# Membrane proteome of the human lung adenocarcinoma cell line CL1-0 (1 to 274 of 2193)

Membrane proteins were isolated from cultured CL1-0 cells, a human lung adenocarcinoma line, and measured by label-free mass spectrometry. CL1-0 is the weakly invasive parent from which the highly invasive CL1-5 subline was selected. It is often used as a baseline for studying how lung cancer cells gain invasive ability.

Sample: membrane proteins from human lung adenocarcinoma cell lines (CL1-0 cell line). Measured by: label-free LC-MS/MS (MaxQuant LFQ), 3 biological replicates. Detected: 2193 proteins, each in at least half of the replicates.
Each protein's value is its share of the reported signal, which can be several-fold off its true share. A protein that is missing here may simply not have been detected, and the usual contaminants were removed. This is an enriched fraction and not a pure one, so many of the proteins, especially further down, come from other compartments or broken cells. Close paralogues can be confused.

- SLC3A2, Amino acid transporter heavy chain SLC3A2 [P08195]  2.1%, usual location: apical cell membrane and cell membrane
- RPN1, Dolichyl-diphosphooligosaccharide--protein glycosyltransferase subunit 1 [P04843]  2%, usual location: endoplasmic reticulum and melanosome
- RPN2, Dolichyl-diphosphooligosaccharide--protein glycosyltransferase subunit 2 [P04844]  1.9%, usual location: endoplasmic reticulum
- TFRC, Transferrin receptor protein 1 [P02786]  1.7%, usual location: cell membrane and melanosome
- SLC25A5, ADP/ATP translocase 2 [P05141]  1.4%, usual location: mitochondrion and membrane
- VDAC1, Non-selective voltage-gated ion channel VDAC1 [P21796]  1.4%, usual location: mitochondrion and cell membrane
- ATP1A1, Sodium/potassium-transporting ATPase subunit alpha-1 [P05023]  1.3%, usual location: cell membrane and basolateral cell membrane
- CANX, Calnexin [P27824]  1.2%, usual location: endoplasmic reticulum and mitochondrion
- PHB2, Prohibitin-2 [Q99623]  1.2%, usual location: mitochondrion and cytoplasm
- KTN1, Kinectin [Q86UP2]  1.1%, usual location: endoplasmic reticulum
- DDOST, Dolichyl-diphosphooligosaccharide--protein glycosyltransferase 48 kDa subunit [P39656]  1.1%, usual location: endoplasmic reticulum
- HSPA5, Endoplasmic reticulum chaperone BiP [P11021]  0.95%, usual location: endoplasmic reticulum and melanosome
- PHB1, Prohibitin 1 [P35232]  0.94%, usual location: mitochondrion and nucleus
- VDAC2, Non-selective voltage-gated ion channel VDAC2 [P45880]  0.88%, usual location: mitochondrion and membrane
- SLC2A3/SLC2A14, Solute carrier family 2, facilitated glucose transporter member 3 [P11169]  0.87%, usual location: cell membrane and perikaryon
- IMMT, MICOS complex subunit MIC60 [Q16891]  0.84%, usual location: mitochondrion
- BSG, Basigin [P35613]  0.76%, usual location: melanosome and cell membrane
- ESYT1, Extended synaptotagmin-1 [Q9BSJ8]  0.74%, usual location: endoplasmic reticulum and cell membrane
- CKAP4, Cytoskeleton-associated protein 4 [Q07065]  0.74%, usual location: endoplasmic reticulum and cell membrane
- CYB5B, Cytochrome b5 type B [O43169]  0.68%, usual location: mitochondrion
- LRRC59, Leucine-rich repeat-containing protein 59 [Q96AG4]  0.67%, usual location: microsome membrane and endoplasmic reticulum
- RAB7A, Ras-related protein Rab-7a [P51149]  0.64%, usual location: cytoplasmic vesicle and phagosome membrane
- ATP2A2, Sarcoplasmic/endoplasmic reticulum calcium ATPase 2 [P16615]  0.62%, usual location: endoplasmic reticulum and sarcoplasmic reticulum membrane
- ACTB/ACTG1, Actin, cytoplasmic 1 [P60709]  0.6%, usual location: cytoplasm and cytoskeleton
- MOGS, Mannosyl-oligosaccharide glucosidase [Q13724]  0.58%, usual location: endoplasmic reticulum
- VIM, Vimentin [P08670]  0.57%, usual location: cytoplasm and cytoskeleton
- CYB5R3, NADH-cytochrome b5 reductase 3 [P00387]  0.54%, usual location: endoplasmic reticulum and mitochondrion
- SLC25A3, Solute carrier family 25 member 3 [Q00325]  0.53%, usual location: mitochondrion
- FLOT2, Flotillin-2 [Q14254]  0.52%, usual location: cell membrane and membrane
- POR, NADPH--cytochrome P450 reductase [P16435]  0.51%, usual location: endoplasmic reticulum
- SLC25A13, Electrogenic aspartate/glutamate antiporter SLC25A13, mitochondrial [Q9UJS0]  0.51%, usual location: mitochondrion
- HSP90B1, Endoplasmin [P14625]  0.51%, usual location: endoplasmic reticulum and sarcoplasmic reticulum lumen
- FLOT1, Flotillin-1 [O75955]  0.5%, usual location: cell membrane and endosome
- HACD3, Very-long-chain (3R)-3-hydroxyacyl-CoA dehydratase 3 [Q9P035]  0.49%, usual location: endoplasmic reticulum
- LAMTOR1, Ragulator complex protein LAMTOR1 [Q6IAA8]  0.48%, usual location: lysosome and late endosome membrane
- CLTC, Clathrin heavy chain 1 [Q00610]  0.48%, usual location: cytoplasmic vesicle membrane and membrane
- ATP1B3, Sodium/potassium-transporting ATPase subunit beta-3 [P54709]  0.48%, usual location: apical cell membrane and basolateral cell membrane
- RAB10, Ras-related protein Rab-10 [P61026]  0.48%, usual location: cytoplasmic vesicle membrane and Golgi
- LMAN1, Protein ERGIC-53 [P49257]  0.47%, usual location: endoplasmic reticulum and Golgi
- ITGAV, Integrin alpha-V [P06756]  0.46%, usual location: cell membrane and cell junction
- HSPA8, Heat shock cognate 71 kDa protein [P11142]  0.46%, usual location: cytoplasm and melanosome
- HSPD1, 60 kDa heat shock protein, mitochondrial [P10809]  0.45%, usual location: mitochondrion
- APMAP, Adipocyte plasma membrane-associated protein [Q9HDC9]  0.45%, usual location: membrane
- ARL8B, ADP-ribosylation factor-like protein 8B [Q9NVJ2]  0.45%, usual location: late endosome membrane and lysosome
- TECR, Very-long-chain enoyl-CoA reductase [Q9NZ01]  0.44%, usual location: endoplasmic reticulum
- MT-CO2, Cytochrome c oxidase subunit 2 [P00403]  0.43%, usual location: mitochondrion
- ITGB1, Integrin beta-1 [P05556]  0.42%, usual location: cell membrane and cell projection
- UQCRC2, Cytochrome b-c1 complex subunit 2, mitochondrial [P22695]  0.41%, usual location: mitochondrion
- NCLN, BOS complex subunit NCLN [Q969V3]  0.4%, usual location: endoplasmic reticulum
- GANAB, Neutral alpha-glucosidase AB [Q14697]  0.4%, usual location: endoplasmic reticulum and Golgi
- ANXA1, Annexin A1 [P04083]  0.4%, usual location: nucleus and cytoplasm
- RAB11B/RAB11A, Ras-related protein Rab-11B [Q15907]  0.4%, usual location: recycling endosome membrane and cytoplasmic vesicle
- EMC1, ER membrane protein complex subunit 1 [Q8N766]  0.37%, usual location: endoplasmic reticulum
- ERLIN2, Erlin-2 [O94905]  0.37%, usual location: endoplasmic reticulum
- SACM1L, Phosphatidylinositol-3-phosphatase SAC1 [Q9NTJ5]  0.36%, usual location: endoplasmic reticulum and Golgi
- ILVBL, 2-hydroxyacyl-CoA lyase 2 [A1L0T0]  0.36%, usual location: endoplasmic reticulum
- LRPPRC, Leucine-rich PPR motif-containing protein, mitochondrial [P42704]  0.35%, usual location: mitochondrion and nucleus
- ATAD3A, ATPase family AAA domain-containing protein 3A [Q9NVI7]  0.35%, usual location: mitochondrion
- HSP90AB1, Heat shock protein HSP 90-beta [P08238]  0.34%, usual location: cytoplasm and melanosome
- ATP5PB, ATP synthase peripheral stalk subunit b, mitochondrial [P24539]  0.34%, usual location: mitochondrion
- SCARB2, Lysosome membrane protein 2 [Q14108]  0.34%, usual location: lysosome
- LETM1, Mitochondrial proton/calcium exchanger protein [O95202]  0.33%, usual location: mitochondrion
- TMEM43, Transmembrane protein 43 [Q9BTV4]  0.32%, usual location: endoplasmic reticulum and nucleus
- CPT1A, Carnitine O-palmitoyltransferase 1, liver isoform [P50416]  0.32%, usual location: mitochondrion
- UQCRC1, Cytochrome b-c1 complex subunit 1, mitochondrial [P31930]  0.32%, usual location: mitochondrion
- RAB5C, Ras-related protein Rab-5C [P51148]  0.32%, usual location: cell membrane and early endosome membrane
- STT3A, Dolichyl-diphosphooligosaccharide--protein glycosyltransferase subunit STT3A [P46977]  0.32%, usual location: endoplasmic reticulum
- TMEM33, Transmembrane protein 33 [P57088]  0.31%, usual location: endoplasmic reticulum and melanosome
- ABCD3, ATP-binding cassette sub-family D member 3 [P28288]  0.31%, usual location: peroxisome
- SSR4, Translocon-associated protein subunit delta [P51571]  0.31%, usual location: endoplasmic reticulum
- STT3B, Dolichyl-diphosphooligosaccharide--protein glycosyltransferase subunit STT3B [Q8TCJ2]  0.31%, usual location: endoplasmic reticulum
- CCDC47, PAT complex subunit CCDC47 [Q96A33]  0.31%, usual location: endoplasmic reticulum and rough endoplasmic reticulum membrane
- TOMM40, Mitochondrial import receptor subunit TOM40 homolog [O96008]  0.3%, usual location: mitochondrion
- UBB/RPS27A/UBA52, Polyubiquitin-B [P0CG47]  0.29%, usual location: cytoplasm and nucleus
- SLC1A5, Neutral amino acid transporter B(0) [Q15758]  0.29%, usual location: cell membrane and melanosome
- ZMPSTE24, CAAX prenyl protease 1 homolog [O75844]  0.29%, usual location: endoplasmic reticulum and nucleus
- TUBA1B/TUBA1C, Tubulin alpha-1B chain [P68363]  0.28%, usual location: cytoplasm and cytoskeleton
- STOML2, Stomatin-like protein 2, mitochondrial [Q9UJZ1]  0.28%, usual location: cell membrane and mitochondrion
- LRP1, Prolow-density lipoprotein receptor-related protein 1 [Q07954]  0.28%, usual location: cell membrane and membrane
- BCAP31, B-cell receptor-associated protein 31 [P51572]  0.27%, usual location: endoplasmic reticulum
- RAB6A, Ras-related protein Rab-6A [P20340]  0.27%, usual location: Golgi and cytoplasmic vesicle
- IGF2R, Cation-independent mannose-6-phosphate receptor [P11717]  0.27%, usual location: Golgi and endosome membrane
- SLC16A1, Monocarboxylate transporter 1 [P53985]  0.26%, usual location: cell membrane and basolateral cell membrane
- SFXN1, Sideroflexin-1 [Q9H9B4]  0.26%, usual location: mitochondrion
- TUBB, Tubulin beta chain [P07437]  0.26%, usual location: cytoplasm and cytoskeleton
- ATP5F1A, ATP synthase F(1) complex subunit alpha, mitochondrial [P25705]  0.26%, usual location: mitochondrion and cell membrane
- ABCC1, Multidrug resistance-associated protein 1 [P33527]  0.26%, usual location: cell membrane and basolateral cell membrane
- LNPEP, Leucyl-cystinyl aminopeptidase [Q9UIQ6]  0.25%, usual location: cell membrane and secreted
- ALDH3A2, Aldehyde dehydrogenase family 3 member A2 [P51648]  0.25%, usual location: microsome membrane and endoplasmic reticulum
- GNAI3, Guanine nucleotide-binding protein G(i) subunit alpha-3 [P08754]  0.24%, usual location: cytoplasm and cell membrane
- ACSL3, Fatty acid CoA ligase Acsl3 [O95573]  0.24%, usual location: mitochondrion and peroxisome
- CYC1, Cytochrome c1, heme protein, mitochondrial [P08574]  0.24%, usual location: mitochondrion
- VDAC3, Non-selective voltage-gated ion channel VDAC3 [Q9Y277]  0.24%, usual location: mitochondrion and membrane
- RAB1A, Ras-related protein Rab-1A [P62820]  0.24%, usual location: Golgi and endoplasmic reticulum
- HSD17B12, Very-long-chain 3-oxoacyl-CoA reductase [Q53GQ0]  0.23%, usual location: endoplasmic reticulum
- SSR1, Translocon-associated protein subunit alpha [P43307]  0.23%, usual location: endoplasmic reticulum
- SEC63, Translocation protein SEC63 homolog [Q9UGP8]  0.23%, usual location: endoplasmic reticulum
- LAMP1, Lysosome-associated membrane glycoprotein 1 [P11279]  0.23%, usual location: lysosome and endosome membrane
- SERPINH1, Serpin H1 [P50454]  0.23%, usual location: endoplasmic reticulum
- LAMP2, Lysosome-associated membrane glycoprotein 2 [P13473]  0.23%, usual location: lysosome and endosome membrane
- NOMO1, BOS complex subunit NOMO1 [Q15155]  0.23%, usual location: endoplasmic reticulum
- ATP6V0A1, V-type proton ATPase 116 kDa subunit a 1 [Q93050]  0.22%, usual location: cytoplasmic vesicle and clathrin-coated vesicle membrane
- EPHX1, Epoxide hydrolase 1 [P07099]  0.22%, usual location: microsome membrane and endoplasmic reticulum
- NCSTN, Nicastrin [Q92542]  0.22%, usual location: membrane and cytoplasmic vesicle membrane
- HSPA9, Stress-70 protein, mitochondrial [P38646]  0.22%, usual location: mitochondrion and nucleus
- MTCH2, Mitochondrial carrier homolog 2 [Q9Y6C9]  0.22%, usual location: mitochondrion
- CALR, Calreticulin [P27797]  0.22%, usual location: endoplasmic reticulum and cytoplasm
- SLC16A3, Monocarboxylate transporter 4 [O15427]  0.22%, usual location: cell membrane and basolateral cell membrane
- SLC25A24, Mitochondrial adenyl nucleotide antiporter SLC25A24 [Q6NUK1]  0.22%, usual location: mitochondrion
- SLC25A17, Peroxisomal membrane protein PMP34 [O43808]  0.22%, usual location: cytoplasm and peroxisome
- LMAN2, Vesicular integral-membrane protein VIP36 [Q12907]  0.21%, usual location: endoplasmic reticulum and Golgi
- SLC25A11, Mitochondrial 2-oxoglutarate/malate carrier protein [Q02978]  0.21%, usual location: mitochondrion
- SLC25A1, Tricarboxylate transport protein, mitochondrial [P53007]  0.21%, usual location: mitochondrion
- HMOX2, Heme oxygenase 2 [P30519]  0.21%, usual location: microsome membrane and endoplasmic reticulum
- RTN4, Reticulon-4 [Q9NQC3]  0.2%, usual location: endoplasmic reticulum and cell membrane
- ATP5PD, ATP synthase peripheral stalk subunit d, mitochondrial [O75947]  0.2%, usual location: mitochondrion
- CERS2, Ceramide synthase 2 [Q96G23]  0.2%, usual location: endoplasmic reticulum
- TBL2, Transducin beta-like protein 2 [Q9Y4P3]  0.2%
- SOAT1, Sterol O-acyltransferase 1 [P35610]  0.2%, usual location: endoplasmic reticulum
- ATP5F1C, ATP synthase F(1) complex subunit gamma, mitochondrial [P36542]  0.2%, usual location: mitochondrion
- RAB14, Ras-related protein Rab-14 [P61106]  0.2%, usual location: recycling endosome and early endosome membrane
- SAMM50, Sorting and assembly machinery component 50 homolog [Q9Y512]  0.19%, usual location: mitochondrion and cytoplasm
- SEC22B, Vesicle-trafficking protein SEC22b [O75396]  0.18%, usual location: endoplasmic reticulum and Golgi
- H4C1, Histone H4 [P62805]  0.18%, usual location: nucleus and chromosome
- GNAS, Guanine nucleotide-binding protein G(s) subunit alpha isoforms short [P63092]  0.18%, usual location: cell membrane
- PON2, Serum paraoxonase/arylesterase 2 [Q15165]  0.18%, usual location: membrane
- SURF4, Surfeit locus protein 4 [O15260]  0.18%, usual location: endoplasmic reticulum and Golgi
- TOMM70, Mitochondrial import receptor subunit TOM70 [O94826]  0.18%, usual location: mitochondrion
- FAR1, Fatty acyl-CoA reductase 1 [Q8WVX9]  0.18%, usual location: peroxisome
- PREB, Guanine nucleotide-exchange factor SEC12 [Q9HCU5]  0.18%, usual location: endoplasmic reticulum and nucleus
- PNPLA6, Patatin-like phospholipase domain-containing protein 6 [Q8IY17]  0.17%, usual location: endoplasmic reticulum
- FAF2, FAS-associated factor 2 [Q96CS3]  0.17%, usual location: cytoplasm and lipid droplet
- COX4I1, Cytochrome c oxidase subunit 4 isoform 1, mitochondrial [P13073]  0.17%, usual location: mitochondrion
- RAB2B, Ras-related protein Rab-2B [Q8WUD1]  0.17%, usual location: cell membrane and endoplasmic reticulum
- SLC7A5, Large neutral amino acids transporter small subunit 1 [Q01650]  0.17%, usual location: apical cell membrane and cell membrane
- PCYOX1, Prenylcysteine oxidase 1 [Q9UHG3]  0.17%, usual location: lysosome
- ANXA2/ANXA2P2, Annexin A2 [P07355]  0.16%, usual location: secreted and extracellular space
- RDH11, Retinol dehydrogenase 11 [Q8TC12]  0.16%, usual location: endoplasmic reticulum
- TMED10, Transmembrane emp24 domain-containing protein 10 [P49755]  0.16%, usual location: endoplasmic reticulum and Golgi
- SLC25A10, Mitochondrial dicarboxylate carrier [Q9UBX3]  0.16%, usual location: mitochondrion
- EEF1A1/EEF1A1P5, Elongation factor 1-alpha 1 [P68104]  0.16%, usual location: cytoplasm and nucleus
- HK1, Hexokinase-1 [P19367]  0.16%, usual location: mitochondrion and cytoplasm
- VAPA, Vesicle-associated membrane protein-associated protein A [Q9P0L0]  0.16%, usual location: endoplasmic reticulum and cell membrane
- RPL13, Large ribosomal subunit protein eL13 [P26373]  0.16%, usual location: cytoplasm
- PRKDC, DNA-dependent protein kinase catalytic subunit [P78527]  0.16%, usual location: nucleus and nucleolus
- SLC4A2, Anion exchange protein 2 [P04920]  0.15%, usual location: apical cell membrane and basolateral cell membrane
- SRPRB, Signal recognition particle receptor subunit beta [Q9Y5M8]  0.15%, usual location: endoplasmic reticulum
- RAP1B/RAP1BL, Ras-related protein Rap-1b [P61224]  0.15%, usual location: cell membrane and cytoplasm
- RAB2A, Ras-related protein Rab-2A [P61019]  0.15%, usual location: endoplasmic reticulum and melanosome
- CPD, Carboxypeptidase D [O75976]  0.15%, usual location: cell membrane
- HSD17B4, Peroxisomal multifunctional enzyme type 2 [P51659]  0.15%, usual location: peroxisome
- PDIA6, Protein disulfide-isomerase A6 [Q15084]  0.15%, usual location: endoplasmic reticulum and cell membrane
- ABCC4, ATP-binding cassette sub-family C member 4 [O15439]  0.14%, usual location: basolateral cell membrane and apical cell membrane
- SPCS2, Signal peptidase complex subunit 2 [Q15005]  0.14%, usual location: endoplasmic reticulum
- MTDH, Protein LYRIC [Q86UE4]  0.14%, usual location: endoplasmic reticulum and nucleus
- P4HB, Protein disulfide-isomerase [P07237]  0.14%, usual location: endoplasmic reticulum and melanosome
- PGRMC1, Membrane-associated progesterone receptor component 1 [O00264]  0.14%, usual location: microsome membrane and smooth endoplasmic reticulum membrane
- SEC11A, Signal peptidase complex catalytic subunit SEC11A [P67812]  0.14%, usual location: endoplasmic reticulum
- SLC25A6, ADP/ATP translocase 3 [P12236]  0.14%, usual location: mitochondrion and membrane
- PDIA3, Protein disulfide-isomerase A3 [P30101]  0.14%, usual location: endoplasmic reticulum and melanosome
- HM13, Signal peptide peptidase [Q8TCT9]  0.13%, usual location: endoplasmic reticulum and membrane
- MYO1C, Unconventional myosin-Ic [O00159]  0.13%, usual location: cytoplasm and nucleus
- SCRIB, Protein scribble homolog [Q14160]  0.13%, usual location: cell membrane and cell junction
- ATL3, Atlastin-3 [Q6DD88]  0.13%, usual location: endoplasmic reticulum
- MPDU1, Mannose-P-dolichol utilization defect 1 protein [O75352]  0.13%, usual location: membrane
- RPL7A, Large ribosomal subunit protein eL8 [P62424]  0.13%, usual location: cytoplasm
- SGPL1, Sphingosine-1-phosphate lyase 1 [O95470]  0.13%, usual location: endoplasmic reticulum
- IKBIP, Inhibitor of nuclear factor kappa-B kinase-interacting protein [Q70UQ0]  0.13%, usual location: endoplasmic reticulum
- RPL7, Large ribosomal subunit protein uL30 [P18124]  0.13%, usual location: cytoplasm
- ANXA6, Annexin A6 [P08133]  0.13%, usual location: cytoplasm and melanosome
- SLC7A1, High affinity cationic amino acid transporter 1 [P30825]  0.13%, usual location: cell membrane
- SLC1A4, Neutral amino acid transporter A [P43007]  0.12%, usual location: membrane and melanosome
- TMED9, Transmembrane emp24 domain-containing protein 9 [Q9BVK6]  0.12%, usual location: endoplasmic reticulum and Golgi
- MIA3, Transport and Golgi organization protein 1 homolog [Q5JRA6]  0.12%, usual location: endoplasmic reticulum
- SLC39A14, Metal cation symporter ZIP14 [Q15043]  0.12%, usual location: cell membrane and apical cell membrane
- TMEM109, Voltage-gated monoatomic cation channel TMEM109 [Q9BVC6]  0.12%, usual location: nucleus and endoplasmic reticulum
- BCS1L, Mitochondrial chaperone BCS1 [Q9Y276]  0.12%, usual location: mitochondrion
- RPS4X/RPS4Y1/RPS4Y2, Small ribosomal subunit protein eS4, X isoform [P62701]  0.12%, usual location: cytoplasm and nucleus
- PIGS, GPI-anchor transamidase component PIGS [Q96S52]  0.12%, usual location: endoplasmic reticulum
- UQCRFS1/UQCRFS1P1, Cytochrome b-c1 complex subunit Rieske, mitochondrial [P47985]  0.12%, usual location: mitochondrion
- TMEM214, Transmembrane protein 214 [Q6NUQ4]  0.12%, usual location: endoplasmic reticulum
- OSBPL8, Oxysterol-binding protein-related protein 8 [Q9BZF1]  0.12%, usual location: endoplasmic reticulum and nucleus
- SCAMP3, Secretory carrier-associated membrane protein 3 [O14828]  0.12%, usual location: membrane
- TMX1, Thioredoxin-related transmembrane protein 1 [Q9H3N1]  0.11%, usual location: endoplasmic reticulum and mitochondrion
- EEF1A2, Elongation factor 1-alpha 2 [Q05639]  0.11%, usual location: endoplasmic reticulum
- PRXL2A, Peroxiredoxin-like 2A [Q9BRX8]  0.11%, usual location: cytoplasm and secreted
- MLEC, Malectin [Q14165]  0.11%, usual location: endoplasmic reticulum
- SLC5A6, Sodium-dependent multivitamin transporter [Q9Y289]  0.11%, usual location: cell membrane and apical cell membrane
- TMCO1, Calcium load-activated calcium channel [Q9UM00]  0.11%, usual location: endoplasmic reticulum and Golgi
- UQCR10, Cytochrome b-c1 complex subunit 9 [Q9UDW1]  0.11%, usual location: mitochondrion
- VMP1, Vacuole membrane protein 1 [Q96GC9]  0.11%, usual location: endoplasmic reticulum and cell membrane
- RPL4, Large ribosomal subunit protein uL4 [P36578]  0.11%, usual location: cytoplasm
- FASN, Fatty acid synthase [P49327]  0.11%, usual location: cytoplasm and melanosome
- TMEM14C, Transmembrane protein 14C [Q9P0S9]  0.11%, usual location: mitochondrion
- ATP2B4, Plasma membrane calcium-transporting ATPase 4 [P23634]  0.11%, usual location: cell membrane and cell projection
- NSDHL, Sterol-4-alpha-carboxylate 3-dehydrogenase, decarboxylating [Q15738]  0.11%, usual location: endoplasmic reticulum and lipid droplet
- ATP5MF, ATP synthase F(0) complex subunit f, mitochondrial [P56134]  0.11%, usual location: mitochondrion
- HSPA1A, Heat shock 70 kDa protein 1A/1B [V9GZ37]  0.11%
- ATP5MG, ATP synthase F(0) complex subunit g, mitochondrial [O75964]  0.11%, usual location: mitochondrion
- CLPTM1L, Lipid scramblase CLPTM1L [Q96KA5]  0.11%, usual location: endoplasmic reticulum
- CISD2, CDGSH iron-sulfur domain-containing protein 2 [Q8N5K1]  0.11%, usual location: endoplasmic reticulum and mitochondrion
- STOM, Stomatin [P27105]  0.11%, usual location: cell membrane and cytoplasm
- ADGRE5, Adhesion G protein-coupled receptor E5 [P48960]  0.1%, usual location: cell membrane and secreted
- PEX14, Peroxisomal membrane protein PEX14 [O75381]  0.1%, usual location: peroxisome
- CLCN7, H(+)/Cl(-) exchange transporter 7 [P51798]  0.1%, usual location: lysosome
- SLC25A12, Electrogenic aspartate/glutamate antiporter SLC25A12, mitochondrial [O75746]  0.1%, usual location: mitochondrion
- DAD1, Dolichyl-diphosphooligosaccharide--protein glycosyltransferase subunit DAD1 [P61803]  0.099%, usual location: endoplasmic reticulum
- RPL3, Large ribosomal subunit protein uL3 [P39023]  0.098%, usual location: nucleus and nucleolus
- GNA13, Guanine nucleotide-binding protein subunit alpha-13 [Q14344]  0.097%, usual location: cell membrane and melanosome
- STX7, Syntaxin-7 [O15400]  0.097%, usual location: early endosome membrane
- CYP20A1, Cytochrome P450 20A1 [Q6UW02]  0.097%, usual location: membrane
- ATP13A1, Endoplasmic reticulum transmembrane helix translocase [Q9HD20]  0.097%, usual location: endoplasmic reticulum
- AGK, Acylglycerol kinase, mitochondrial [Q53H12]  0.097%, usual location: mitochondrion
- ATP5F1B, ATP synthase F(1) complex subunit beta, mitochondrial [P06576]  0.096%, usual location: mitochondrion
- SCCPDH, Saccharopine dehydrogenase-like oxidoreductase [Q8NBX0]  0.096%
- SPNS1, Protein spinster homolog 1 [Q9H2V7]  0.095%, usual location: lysosome and mitochondrion
- SPTLC1, Serine palmitoyltransferase 1 [O15269]  0.095%, usual location: endoplasmic reticulum
- FAM162A, Protein FAM162A [Q96A26]  0.094%, usual location: mitochondrion
- NPC1, NPC intracellular cholesterol transporter 1 [O15118]  0.093%, usual location: late endosome membrane and lysosome
- GAPDH, Glyceraldehyde-3-phosphate dehydrogenase [P04406]  0.093%, usual location: cytoplasm and cytosol
- RPS8, Small ribosomal subunit protein eS8 [P62241]  0.093%, usual location: cytoplasm and membrane
- KIDINS220, Kinase D-interacting substrate of 220 kDa [Q9ULH0]  0.092%, usual location: membrane and late endosome
- RPS18, Small ribosomal subunit protein uS13 [P62269]  0.092%, usual location: cytoplasm
- RPL21, Large ribosomal subunit protein eL21 [P46778]  0.092%, usual location: cytoplasm and cytosol
- DHRS7, Dehydrogenase/reductase SDR family member 7 [Q9Y394]  0.09%, usual location: endoplasmic reticulum
- VAMP7, Vesicle-associated membrane protein 7 [P51809]  0.09%, usual location: cytoplasmic vesicle and secretory vesicle membrane
- DHCR7, 7-dehydrocholesterol reductase [Q9UBM7]  0.089%, usual location: endoplasmic reticulum
- PTK7, Inactive tyrosine-protein kinase 7 [Q13308]  0.088%, usual location: membrane and cell junction
- MAGT1, Dolichyl-diphosphooligosaccharide--protein glycosyltransferase subunit MAGT1 [Q9H0U3]  0.087%, usual location: cell membrane and endoplasmic reticulum
- SLC2A1, Solute carrier family 2, facilitated glucose transporter member 1 [P11166]  0.086%, usual location: cell membrane and melanosome
- GNA11, Guanine nucleotide-binding protein subunit alpha-11 [P29992]  0.086%, usual location: cell membrane and cytoplasm
- PI4K2A, Phosphatidylinositol 4-kinase type 2-alpha [Q9BTU6]  0.086%, usual location: Golgi and membrane raft
- AFG3L2, Mitochondrial inner membrane m-AAA protease component AFG3L2 [Q9Y4W6]  0.085%, usual location: mitochondrion
- DHCR24, Delta(24)-sterol reductase [Q15392]  0.085%, usual location: endoplasmic reticulum and Golgi
- SEL1L, Protein sel-1 homolog 1 [Q9UBV2]  0.083%, usual location: endoplasmic reticulum
- HLA-A, HLA class I histocompatibility antigen, A alpha chain [P04439]  0.082%, usual location: cell membrane and endoplasmic reticulum
- SLIRP, SRA stem-loop-interacting RNA-binding protein, mitochondrial [Q9GZT3]  0.081%, usual location: mitochondrion and nucleus
- RAB8A, Ras-related protein Rab-8A [P61006]  0.08%, usual location: cell membrane and Golgi
- AGPS, Alkyldihydroxyacetonephosphate synthase, peroxisomal [O00116]  0.08%, usual location: peroxisome
- PLXNB2, Plexin-B2 [O15031]  0.08%, usual location: cell membrane
- AUP1, Lipid droplet-regulating VLDL assembly factor AUP1 [Q9Y679]  0.08%, usual location: endoplasmic reticulum and lipid droplet
- GNB1/GNB2, Guanine nucleotide-binding protein G(I)/G(S)/G(T) subunit beta-1 [P62873]  0.079%
- ATP2B1, Plasma membrane calcium-transporting ATPase 1 [P20020]  0.079%, usual location: cell membrane and basolateral cell membrane
- H2AC18/H2AC11/H2AJ/…, Histone H2A type 2-A [Q6FI13]  0.079%, usual location: nucleus and chromosome
- TOMM22, Mitochondrial import receptor subunit TOM22 homolog [Q9NS69]  0.078%, usual location: mitochondrion
- DNAJC11, DnaJ homolog subfamily C member 11 [Q9NVH1]  0.078%, usual location: mitochondrion
- ATAD3B, ATPase family AAA domain-containing protein 3B [Q5T9A4]  0.078%, usual location: mitochondrion
- MYH9, Myosin-9 [P35579]  0.078%, usual location: cytoplasm and cytoskeleton
- HSD17B11, Estradiol 17-beta-dehydrogenase 11 [Q8NBQ5]  0.078%, usual location: endoplasmic reticulum and lipid droplet
- RAB21, Ras-related protein Rab-21 [Q9UL25]  0.078%, usual location: endoplasmic reticulum and Golgi
- PTPN2, Tyrosine-protein phosphatase non-receptor type 2 [P17706]  0.077%, usual location: endoplasmic reticulum and nucleus
- PGRMC2, Membrane-associated progesterone receptor component 2 [O15173]  0.077%, usual location: membrane and nucleus
- STX4, Syntaxin-4 [Q12846]  0.077%, usual location: cell membrane and cell projection
- ATP6AP1, V-type proton ATPase subunit S1 [Q15904]  0.076%, usual location: endoplasmic reticulum and cytoplasmic vesicle
- MIA2, Melanoma inhibitory activity protein 2 [Q96PC5]  0.076%, usual location: endoplasmic reticulum
- ITGA6, Integrin alpha-6 [P23229]  0.076%, usual location: cell membrane
- VAPB, Vesicle-associated membrane protein-associated protein B/C [O95292]  0.076%, usual location: endoplasmic reticulum
- EMC3, ER membrane protein complex subunit 3 [Q9P0I2]  0.075%, usual location: endoplasmic reticulum
- SLC12A2, Solute carrier family 12 member 2 [P55011]  0.075%, usual location: basolateral cell membrane
- CDS2, Phosphatidate cytidylyltransferase 2 [O95674]  0.074%, usual location: endoplasmic reticulum
- TRPM4, Transient receptor potential cation channel subfamily M member 4 [Q8TD43]  0.073%, usual location: cell membrane and endoplasmic reticulum
- RPS9, Small ribosomal subunit protein uS4 [P46781]  0.073%, usual location: cytoplasm and nucleus
- H3BN98, 40S ribosomal protein S15a  0.073%
- GNAI2, Guanine nucleotide-binding protein G(i) subunit alpha-2 [P04899]  0.073%, usual location: cytoplasm and cytoskeleton
- ERLIN1, Erlin-1 [O75477]  0.072%, usual location: endoplasmic reticulum
- CNNM4, Metal transporter CNNM4 [Q6P4Q7]  0.072%, usual location: cell membrane
- SRPRA, Signal recognition particle receptor subunit alpha [P08240]  0.072%, usual location: endoplasmic reticulum
- RPS13, Small ribosomal subunit protein uS15 [P62277]  0.072%, usual location: cytoplasm and nucleus
- FKBP8, Peptidyl-prolyl cis-trans isomerase FKBP8 [Q14318]  0.072%, usual location: mitochondrion
- RPS3, Small ribosomal subunit protein uS3 [P23396]  0.072%, usual location: cytoplasm and nucleus
- RPL27A, Large ribosomal subunit protein uL15 [P46776]  0.071%, usual location: cytoplasm
- SLC38A2, Sodium-coupled neutral amino acid symporter 2 [Q96QD8]  0.071%, usual location: cell membrane
- TMED2, Transmembrane emp24 domain-containing protein 2 [Q15363]  0.07%, usual location: cytoplasmic vesicle membrane and cytoplasmic vesicle
- M6PR, Cation-dependent mannose-6-phosphate receptor [P20645]  0.07%, usual location: lysosome

The most abundant proteins come from several membrane systems. These include the plasma membrane (SLC3A2, transferrin receptor, Na+/K+-ATPase, basigin), the endoplasmic reticulum (the oligosaccharyltransferase subunits RPN1, RPN2 and DDOST, calnexin, BiP) and mitochondria (VDAC1 and VDAC2, ADP/ATP translocase, prohibitins). This mix is typical of a total membrane preparation rather than a purified plasma membrane fraction.